**ulaD 3-keto-L-gulonate-6-phosphate decarboxylase UlaD in Escherichia coli**

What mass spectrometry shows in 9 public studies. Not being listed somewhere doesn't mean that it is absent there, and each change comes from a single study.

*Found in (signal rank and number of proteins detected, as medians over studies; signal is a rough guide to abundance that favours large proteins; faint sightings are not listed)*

  cultured cells | no. 1500 of 2200 (9 studies, middle half 1100 to 1500)

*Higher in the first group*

  Escherichia coli ATCC 25922 grown to early stationary phase in Mueller-Hinton broth; nitroxoline-resistant mutant M1 vs wild type: 3.3x (n=4)

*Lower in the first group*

  Escherichia coli ATCC 25922 grown to early stationary phase in Mueller-Hinton broth; nitroxoline-resistant mutant M10 vs wild type: 1.8x (n=4)
  formatotrophic engineered Escherichia coli strains carrying a mevalonate pathway plasmid, grown on formate and glucose; K4M-derived strains (cnFDH) vs K4e parent (psFDH), during mevalonate production: 110x (n=4)
  engineered formatotrophic Escherichia coli K4 strains carrying the mevalonate pathway plasmid; K4M* strain vs K4e parental strain, during mevalonate production: 110x (n=4)
  engineered formatotrophic Escherichia coli K4 strains carrying the mevalonate pathway plasmid; evolved K4Me1 vs K4e parental strain, during mevalonate production: quantified only in K4e parent (n=4)
  engineered formatotrophic Escherichia coli K4 strains carrying the mevalonate pathway plasmid; evolved K4Me2 vs K4e parental strain, during mevalonate production: quantified only in K4e parent (n=4)
  engineered formatotrophic Escherichia coli K4 strains; K4M* strain vs K4e parental strain: 33x (n=3)